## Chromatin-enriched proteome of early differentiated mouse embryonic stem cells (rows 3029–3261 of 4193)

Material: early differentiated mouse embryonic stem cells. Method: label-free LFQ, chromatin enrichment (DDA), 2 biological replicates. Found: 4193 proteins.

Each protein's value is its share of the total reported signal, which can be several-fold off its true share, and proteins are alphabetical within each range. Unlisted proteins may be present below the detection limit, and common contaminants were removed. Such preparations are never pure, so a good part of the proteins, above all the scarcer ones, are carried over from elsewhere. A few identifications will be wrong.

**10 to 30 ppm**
- Acd Adrenocortical dysplasia protein [Q5EE38]
- Ankrd10 Ankyrin repeat domain-containing protein 10 [Q99LW0]
- Arhgef1 Rho guanine nucleotide exchange factor 1 [Q61210]
- Atl3 Atlastin-3 [Q91YH5]
- Atp5pb ATP synthase peripheral stalk subunit b, mitochondrial [Q9CQQ7]
- Atxn2 Ataxin-2 [O70305]
- Bap1 Ubiquitin carboxyl-terminal hydrolase BAP1 [Q99PU7]
- Bckdhb 2-oxoisovalerate dehydrogenase subunit beta, mitochondrial [Q6P3A8]
- Brsk2 Serine/threonine-protein kinase BRSK2 [Q69Z98]
- Casp8ap2 CASP8-associated protein 2 [Q9WUF3]
- Cast Calpastatin [P51125]
- Cbl E3 ubiquitin-protein ligase CBL [P22682]
- Cdk5 Cyclin-dependent kinase 5 [P49615]
- Cdt1 DNA replication factor Cdt1 [Q8R4E9]
- Cep135 Centrosomal protein of 135 kDa [Q6P5D4]
- Cetn2 Centrin-2 [Q9R1K9]
- Cfap36 Cilia- and flagella-associated protein 36 [Q8C6E0]
- Clip1 CAP-Gly domain-containing linker protein 1 [Q922J3]
- Clspn Claspin [Q80YR7]
- Ctnnal1 Alpha-catulin [O88327]
- Ddt D-dopachrome decarboxylase [O35215]
- Dhx34 Probable ATP-dependent RNA helicase DHX34 [Q9DBV3]
- Dnajc3 DnaJ homolog subfamily C member 3 [Q91YW3]
- Dus2 tRNA-dihydrouridine(20) synthase [NAD(P)+]-like [Q9D7B1]
- Eno3 Beta-enolase [P21550]
- Ensa Alpha-endosulfine [P60840]
- Eri1 3'-5' exoribonuclease 1 [Q7TMF2]
- Gnl1 Guanine nucleotide-binding protein-like 1 [P36916]
- Gpd2 Glycerol-3-phosphate dehydrogenase, mitochondrial [Q64521]
- Grcc10 Protein C10 [O35127]
- Haus6 HAUS augmin-like complex, subunit 6 [Q6NV99]
- Hmbox1 Homeobox-containing protein 1 [Q8BJA3]
- Ikbkg NF-kappa-B essential modulator [O88522]
- Iqcb1 IQ calmodulin-binding motif-containing protein 1 [Q8BP00]
- Katnb1 Katanin p80 WD40 repeat-containing subunit B1 [Q8BG40]
- Kmt5c Histone-lysine N-methyltransferase KMT5C [Q6Q783]
- Kntc1 Kinetochore-associated protein 1 [Q8C3Y4]
- Limd2 LIM domain-containing protein 2 [Q8BGB5]
- Limk2 LIM domain kinase 2 [O54785]
- Lsm12 Protein LSM12 [Q9D0R8]
- Ltn1 E3 ubiquitin-protein ligase listerin [Q6A009]
- Marcks Myristoylated alanine-rich C-kinase substrate [P26645]
- Mark2 Serine/threonine-protein kinase MARK2 [Q05512]
- Med29 Mediator of RNA polymerase II transcription subunit 29 [Q9DB91]
- Mier1 Mesoderm induction early response protein 1 [Q5UAK0]
- Mtmr9 Myotubularin-related protein 9 [Q9Z2D0]
- Myo9b Unconventional myosin-IXb [Q9QY06]
- Nr2c2 Nuclear receptor subfamily 2 group C member 2 [P49117]
- Nr2f1 COUP transcription factor 1 [Q60632]
- Nsl1 Kinetochore-associated protein NSL1 homolog [Q8K305]
- Pir Pirin [Q9D711]
- Por NADPH--cytochrome P450 reductase [P37040]
- Proser1 Proline and serine-rich protein 1 [Q5PRE5]
- Prpf18 Pre-mRNA-splicing factor 18 [Q8BM39]
- Prrc2a Protein PRRC2A [Q7TSC1]
- Ptpn1 Tyrosine-protein phosphatase non-receptor type 1 [P35821]
- Q6PIU9 Uncharacterized protein FLJ45252 homolog
- Rigi Antiviral innate immune response receptor RIG-I [Q6Q899]
- Rps6ka4 Ribosomal protein S6 kinase alpha-4 [Q9Z2B9]
- S100pbp S100P-binding protein [Q9D5K4]
- Sdhb Succinate dehydrogenase [ubiquinone] iron-sulfur subunit, mitochondrial [Q9CQA3]
- Shcbp1 SHC SH2 domain-binding protein 1 [Q9Z179]
- Ska3 SKA complex subunit 3 [Q8C263]
- Smad4 Mothers against decapentaplegic homolog 4 [P97471]
- Smug1 Single-strand selective monofunctional uracil DNA glycosylase [Q6P5C5]
- Stk4 Serine/threonine-protein kinase 4 [Q9JI11]
- Taf8 Transcription initiation factor TFIID subunit 8 [Q9EQH4]
- Tanc1 Protein TANC1 [Q0VGY8]
- Timp3 Metalloproteinase inhibitor 3 [P39876]
- Tubb3 Tubulin beta-3 chain [Q9ERD7]
- Txndc9 Thioredoxin domain-containing protein 9 [Q9CQ79]
- Usp22 Ubiquitin carboxyl-terminal hydrolase 22 [Q5DU02]
- Vps33b Vacuolar protein sorting-associated protein 33B [P59016]
- Vps35l VPS35 endosomal protein-sorting factor-like [Q8BWQ6]
- Wdr48 WD repeat-containing protein 48 [Q8BH57]
- Zfp1 Zinc finger protein 1 [P08042]
- Zfp930 Zinc finger protein 930 [F6YAM1]
- Zwilch Protein zwilch homolog [Q8R060]

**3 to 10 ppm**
- Aamp Angio-associated migratory cell protein [Q3TJ22]
- Acaa1a 3-ketoacyl-CoA thiolase A, peroxisomal [Q921H8]
- Actr5 Actin-related protein 5 [Q80US4]
- Ahsa2 Activator of 90 kDa heat shock protein ATPase homolog 2 [Q8N9S3]
- Akr7a2 Aflatoxin B1 aldehyde reductase member 2 [Q8CG76]
- Ammecr1l AMMECR1-like protein [Q8JZZ6]
- Ankrd17 Ankyrin repeat domain-containing protein 17 [Q99NH0]
- Ap1m1 AP-1 complex subunit mu-1 [P35585]
- Apip Methylthioribulose-1-phosphate dehydratase [Q9WVQ5]
- Araf Serine/threonine-protein kinase A-Raf [P04627]
- Arfgap1 ADP-ribosylation factor GTPase-activating protein 1 [Q9EPJ9]
- Arid3a AT-rich interactive domain-containing protein 3A [Q62431]
- Arl8a ADP-ribosylation factor-like protein 8A [Q8VEH3]
- Atp6v1h V-type proton ATPase subunit H [Q8BVE3]
- Atxn7l3 Ataxin-7-like protein 3 [A2AWT3]
- Babam2 BRISC and BRCA1-A complex member 2 [Q8K3W0]
- Brca2 Breast cancer type 2 susceptibility protein homolog [P97929]
- Bub1 Mitotic checkpoint serine/threonine-protein kinase BUB1 [O08901]
- C1qbp Complement component 1 Q subcomponent-binding protein, mitochondrial [O35658]
- Carmil1 F-actin-uncapping protein LRRC16A [Q6EDY6]
- Ccdc174 Coiled-coil domain-containing protein 174 [Q3U155]
- Ccdc22 Coiled-coil domain-containing protein 22 [Q9JIG7]
- Ccdc88a Girdin [Q5SNZ0]
- Ccz1 Vacuolar fusion protein CCZ1 homolog [Q8C1Y8]
- Cdkn1b Cyclin-dependent kinase inhibitor 1B [P46414]
- Cep120 Centrosomal protein of 120 kDa [Q7TSG1]
- Chuk Inhibitor of nuclear factor kappa-B kinase subunit alpha [Q60680]
- Cks1b Cyclin-dependent kinases regulatory subunit 1 [P61025]
- Cog3 Conserved oligomeric Golgi complex subunit 3 [Q8CI04]
- Col6a3 Collagen alpha-3(VI) chain [E9PWQ3]
- Crocc Rootletin [Q8CJ40]
- Csnk1d Casein kinase I isoform delta [Q9DC28]
- D8Ertd738e Leydig cell tumor 10 kDa protein homolog [Q8R1F0]
- Dab2ip Disabled homolog 2-interacting protein [Q3UHC7]
- Dip2b Disco-interacting protein 2 homolog B [Q3UH60]
- Dppa3 Developmental pluripotency-associated protein 3 [Q8QZY3]
- Dynlrb1 Dynein light chain roadblock-type 1 [P62627]
- Eny2 Transcription and mRNA export factor ENY2 [Q9JIX0]
- Etv6 Transcription factor ETV6 [P97360]
- Fam133b Protein FAM133B [Q9CVI2]
- Fanca Fanconi anemia group A protein homolog [Q9JL70]
- Fbxo11 F-box only protein 11 [Q7TPD1]
- Fis1 Mitochondrial fission 1 protein [Q9CQ92]
- G6pdx Glucose-6-phosphate 1-dehydrogenase X [Q00612]
- Gabarapl2 Gamma-aminobutyric acid receptor-associated protein-like 2 [P60521]
- Gapvd1 GTPase-activating protein and VPS9 domain-containing protein 1 [Q6PAR5]
- Gclc Glutamate--cysteine ligase catalytic subunit [P97494]
- Gorasp2 Golgi reassembly-stacking protein 2 [Q99JX3]
- Got1 Aspartate aminotransferase, cytoplasmic [P05201]
- Hagh Hydroxyacylglutathione hydrolase, mitochondrial [Q99KB8]
- Helb DNA helicase B [Q6NVF4]
- Hmox1 Heme oxygenase 1 [P14901]
- Hmox2 Heme oxygenase 2 [O70252]
- Iqgap2 Ras GTPase-activating-like protein IQGAP2 [Q3UQ44]
- Itpr3 Inositol 1,4,5-trisphosphate-gated calcium channel ITPR3 [P70227]
- Kbtbd11 Kelch repeat and BTB domain-containing protein 11 [Q8BNW9]
- Khdrbs3 KH domain-containing, RNA-binding, signal transduction-associated protein 3 [Q9R226]
- Kif1a Kinesin-like protein KIF1A [P33173]
- Kirrel1 Kin of IRRE-like protein 1 [Q80W68]
- Klc3 Kinesin light chain 3 [Q91W40]
- Klhl7 Kelch-like protein 7 [Q8BUL5]
- Krt7 Keratin, type II cytoskeletal 7 [Q9DCV7]
- Larp1 La-related protein 1 [Q6ZQ58]
- Maea E3 ubiquitin-protein transferase MAEA [Q4VC33]
- Mapk8 Mitogen-activated protein kinase 8 [Q91Y86]
- Matn2 Matrilin-2 [O08746]
- Med31 Mediator of RNA polymerase II transcription subunit 31 [Q9CXU1]
- Mlec Malectin [Q6ZQI3]
- Mnt Max-binding protein MNT [O08789]
- Mrps9 Small ribosomal subunit protein uS9m [Q9D7N3]
- Mtmr2 Phosphatidylinositol-3,5-bisphosphate 3-phosphatase MTMR2 [Q9Z2D1]
- Mtx1 Metaxin-1 [P47802]
- Mynn Myoneurin [Q99MD8]
- Myo6 Unconventional myosin-VI [Q64331]
- Naa30 N-alpha-acetyltransferase 30 [Q8CES0]
- Ndc80 Kinetochore protein NDC80 homolog [Q9D0F1]
- Nedd1 Protein NEDD1 [P33215]
- Nfxl1 Nuclear transcription factor, X-box binding-like 1 [E9Q8I7]
- Nob1 RNA-binding protein NOB1 [Q8BW10]
- Nphp3 Nephrocystin-3 [Q7TNH6]
- Nsmce1 Non-structural maintenance of chromosomes element 1 homolog [Q9D720]
- Nudt9 ADP-ribose pyrophosphatase, mitochondrial [Q8BVU5]
- Osbp Oxysterol-binding protein 1 [Q3B7Z2]
- Otud7b OTU domain-containing protein 7B [B2RUR8]
- Ovca2 Esterase OVCA2 [Q9D7E3]
- P3h1 Prolyl 3-hydroxylase 1 [Q3V1T4]
- Palld Palladin [Q9ET54]
- Pbx2 Pre-B-cell leukemia transcription factor 2 [O35984]
- Pclaf PCNA-associated factor [Q9CQX4]
- Pdcd7 Programmed cell death protein 7 [Q9WTY1]
- Plekhf2 Pleckstrin homology domain-containing family F member 2 [Q91WB4]
- Pms2 Mismatch repair endonuclease PMS2 [P54279]
- Polr2j DNA-directed RNA polymerase II subunit RPB11 [O08740]
- Polr3c DNA-directed RNA polymerase III subunit RPC3 [Q9D483]
- Ppm1d Protein phosphatase 1D [Q9QZ67]
- Ppp3ca Protein phosphatase 3 catalytic subunit alpha [P63328]
- Prkcd Protein kinase C delta type [P28867]
- Prorsd1 Prolyl-tRNA synthetase associated domain-containing protein 1 [Q9D820]
- Prpsap1 Phosphoribosyl pyrophosphate synthase-associated protein 1 [Q9D0M1]
- Psrc1 Proline/serine-rich coiled-coil protein 1 [Q9D0P7]
- Rarg Retinoic acid receptor gamma [P18911]
- Rbis Ribosomal biogenesis factor [Q0VG62]
- Rbm15b Putative RNA-binding protein 15B [Q6PHZ5]
- Rchy1 RING finger and CHY zinc finger domain-containing protein 1 [Q9CR50]
- Reep4 Receptor expression-enhancing protein 4 [Q8K072]
- Rfx5 DNA-binding protein Rfx5 [Q9JL61]
- Rnf138 E3 ubiquitin-protein ligase RNF138 [Q9CQE0]
- Rnf7 RING-box protein 2 [Q9WTZ1]
- Scai Protein SCAI [Q8C8N2]
- Scyl2 SCY1-like protein 2 [Q8CFE4]
- Sec23b Protein transport protein Sec23B [Q9D662]
- Septin6 Septin-6 [Q9R1T4]
- Setd1b Histone-lysine N-methyltransferase SETD1B [Q8CFT2]
- Setd6 N-lysine methyltransferase SETD6 [Q9CWY3]
- Sh3glb2 Endophilin-B2 [Q8R3V5]
- Sh3pxd2b SH3 and PX domain-containing protein 2B [A2AAY5]
- Snx9 Sorting nexin-9 [Q91VH2]
- Soat1 Sterol O-acyltransferase 1 [Q61263]
- Sox13 Transcription factor SOX-13 [Q04891]
- Sptbn2 Spectrin beta chain [Q68FG2]
- Sra1 Steroid receptor RNA activator 1 [Q80VJ2]
- Src Proto-oncogene tyrosine-protein kinase Src [P05480]
- Srp54 Signal recognition particle subunit SRP54 [P14576]
- Srp9 Signal recognition particle 9 kDa protein [P49962]
- Stau1 Double-stranded RNA-binding protein Staufen homolog 1 [Q9Z108]
- Stx5 Syntaxin-5 [Q8K1E0]
- Supt20h Transcription factor SPT20 homolog [Q7TT00]
- Tada1 Transcriptional adapter 1 [Q99LM9]
- Tango6 Transport and Golgi organization protein 6 homolog [Q8C3S2]
- Tbc1d15 TBC1 domain family member 15 [Q9CXF4]
- Tbpl1 TATA box-binding protein-like 1 [P62340]
- Tcf25 Ribosome quality control complex subunit TCF25 [Q8R3L2]
- Tm9sf2 Transmembrane 9 superfamily member 2 [P58021]
- Tmf1 TATA element modulatory factor [B9EKI3]
- Tpp2 Tripeptidyl-peptidase 2 [Q64514]
- Trps1 Zinc finger transcription factor Trps1 [Q925H1]
- Txndc5 Thioredoxin domain-containing protein 5 [Q91W90]
- Ube2f NEDD8-conjugating enzyme UBE2F [Q9CY34]
- Usp10 Ubiquitin carboxyl-terminal hydrolase 10 [P52479]
- Usp42 Ubiquitin carboxyl-terminal hydrolase 42 [B2RQC2]
- Vps51 Vacuolar protein sorting-associated protein 51 homolog [Q3UVL4]
- Wasf2 Actin-binding protein WASF2 [Q8BH43]
- Wrn Bifunctional 3'-5' exonuclease/ATP-dependent helicase WRN [O09053]
- Yif1b Protein YIF1B [Q9CX30]
- Zbtb34 Zinc finger and BTB domain containing 34 [A2ATY4]
- Zbtb44 Zinc finger and BTB domain-containing protein 44 [Q8R0A2]
- Zcchc17 Zinc finger CCHC domain-containing protein 17 [Q9ESX4]
- Zfand3 AN1-type zinc finger protein 3 [Q497H0]
- Zfp280b Zinc finger protein 280B [Q505F4]
- Zfp334 Zinc finger protein 334 [A2A4U6]
- Znf574 Zinc finger protein 574 [Q8BY46]
- Znf652 Zinc finger protein 652 [Q5DU09]
- Znf710 Zinc finger protein 710 [Q3U288]
- Zscan4b Zinc finger and SCAN domain containing 4B [E9Q3G0]
- Zyg11b Protein zyg-11 homolog B [Q3UFS0]